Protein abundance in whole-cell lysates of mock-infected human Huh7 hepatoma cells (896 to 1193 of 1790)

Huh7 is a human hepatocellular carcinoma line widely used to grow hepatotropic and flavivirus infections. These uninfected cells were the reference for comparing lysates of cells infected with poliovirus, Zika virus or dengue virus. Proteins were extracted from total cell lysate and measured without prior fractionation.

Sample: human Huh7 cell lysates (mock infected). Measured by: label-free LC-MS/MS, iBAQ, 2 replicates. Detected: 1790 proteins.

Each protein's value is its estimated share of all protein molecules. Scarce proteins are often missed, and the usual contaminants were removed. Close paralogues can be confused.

gene name	share (ppm)
PMPCA	85
ADH5	85
NUP98	84
SEC62	84
KPNA6	84
EFTUD2	83
PCYT1A	83
MAGEB2	83
FARSB	83
LUC7L2/FMC1	83
DDX18	82
EIF3C/EIF3CL	82
SEC61B	82
ASF1A	82
DDT/DDTL	81
DDX19A	81
TMEM33	81
EIF3K	81
TMSB10	81
SMAP	80
EIF4G1	80
FSCN1	80
ACOX1	80
ITPA	80
GABRA1/DARS1	80
CYP51A1	79
SMN1	79
SF3B4	79
ZC3HAV1	79
PPP2R2A	79
DNASE2	79
DNAJA2	79
COPS8	78
SIGMAR1	78
ACSL4	78
PPP3CA	78
UBXN1	77
SNRNP200	77
SDF4	77
MCM3	77
NHP2	77
ARL1	76
SDF2L1	76
CPSF7	76
GSTM3	76
DECR1/CYP2A13	76
PMPCB	75
EIF5	75
VASP	75
NUDT5	75
AIMP1	75
SLC25A20	75
BLMH	74
ACTN1	74
COA6	74
ARPC5	74
SKIC8	74
LSS	74
USP5	74
PIR	74
BAZ1A	73
NR2C1	73
DERL1	73
PRKACB	73
TECR	73
EIF2S2	73
EPS8/TRAP1	73
TM9SF3	72
GTF2I	72
ENAH	72
SRSF11	72
CHRNA7	72
PRKCH	72
COPS9	71
RTCB	71
BCL2L13	70
VBP1	70
LYPLA1	70
SYAP1	70
NUP37	69
RAB8A	69
TOP2A	69
EPHX1	69
RRAS2	69
STX12	69
UROD	69
SRRT	69
FAM3C	69
RAE1	68
MTPN	68
MAGOH/MAGOHB	68
ANOS1	68
FN1	68
GET3	68
MIPEP	68
TCEA1	67
NIFK	66
UCHL3	66
NACA	66
DDX6	66
PDCD6	66
EEF1E1	65
GLCE/GLS	65
ACTL6A	65
TICAM2/TMED7	64
DPP4	64
ARPC4	64
WDR77	64
PDGFRB/DLD	64
SLC1A5	64
SF3A3	63
ZNF205	63
BCAM	63
SRSF5	63
CTBP1	63
UBE2K	63
PDCD5	63
MAPK1	62
PTGR1	62
NUP35	62
CHORDC1	62
SEPTIN9	62
PNP	62
DDX1	62
PTMS	62
CD276	62
ABCE1	62
ANXA11	62
FTSJ3	61
FIP1L1	61
IPO7	61
API5	61
LCAT/OAT	61
EPCAM	61
SCD	61
RAB18	61
NAXE	60
GSTK1	60
LAMB1	60
RALA/RALB	60
SNRNP40	60
THRAP3	60
JAM3	60
IDH3B	59
CSTF2/CSTF2T	59
CLCC1	59
CHP1	59
CTSA	59
TAF15	58
QPRT	58
ACOT7	58
GALNT2	58
CAPNS1	58
TRMT112	58
AGT	58
COPB1	58
KPNA3	57
ELAC2	56
RPA2	56
XPO1	56
RPA1	55
GSN	55
WFS1	55
CISH	55
PLPBP	55
FARSA	55
PROX1	54
IL18	54
M6PR	54
SPCS3	54
IGF2BP3	54
LMO7	54
RCE1	54
DEK	53
NUP43	53
GNA11/GNA14	53
HADH/DDR2	53
SCAMP2	53
LIN7C/LIN7A	53
MAPK14	53
TIAL1	52
STAT1	52
STBD1	52
LGALS8	52
ACBD3	52
FXR1	51
PEF1	51
MYBBP1A	51
NOLC1	51
VAMP5	51
PITPNB	51
AAAS	51
NUBPL	50
PPP1CC	50
TUBB2A	50
NDUFV1/TSC2	50
PABPC4	49
NOMO2/NOMO3	49
DHRS7	49
SNRPB2	49
POLR2H	49
TM9SF4	49
MOGS	49
SNURF	49
CSNK1D/IDH2	49
BZW1	49
ARPC1B	49
AHR	48
PSMD3	48
AUP1	48
LMF2	48
CLTB	48
SRI	47
BLM/RARS1	47
HDAC2	47
CSDE1	47
G6PD	47
NAPA	47
PGM3	47
LSM12	47
ELOVL3	47
ERLIN1	47
ALDH7A1	47
MAOB	46
ABHD12	46
SLC25A11	46
NUP155	46
PRPF8	46
AK6	46
CDH1	46
HSDL2	46
SF3A2	45
EIF5B	45
HNRNPH2	45
CAPG	45
UMOD	44
HSD17B12	44
VSNL1	44
RTRAF	44
RAB10	44
ERO1A	44
STX3	44
LAMTOR5	44
RERE/SUCLA2	43
GNL3	43
TPR	43
VPS35	43
MCM5	43
TMED2	43
ABCB6/BPIFA1	43
RCC2	42
RBMS1/LMOD1	42
BCAS2	42
MIXL1	42
MAGT1	42
PSME1	42
GAR1	42
ARHGAP5	42
GAA	42
RPL7L1	42
SLC38A2	41
BUB1B	41
SACM1L	41
PSMD7	41
COPS2	41
YBX3	41
STAU1	41
METAP1	41
SORD	41
NCEH1	41
CNFN	40
CTSB	40
LPP	40
SH3GL1/SH3GL2	40
TSN	40
GYG1	40
FUBP3	40
PRMT5	40
ILVBL	40
ACTR1A	40
ASIP	39
ACIN1	39
EXOSC2	39
TRMT10C	39
AHCYL1	39
WDR5	39
STRN3	39
DDX24	38
EIF4G2	38
SCARB2	38
SMARCC1	38
AKR1A1	38
RAD23A	38
SRRM2	38
PRPS1/PRPS1L1/PRPS2	37
CNDP2	37
ZMPSTE24	37
IFI30	37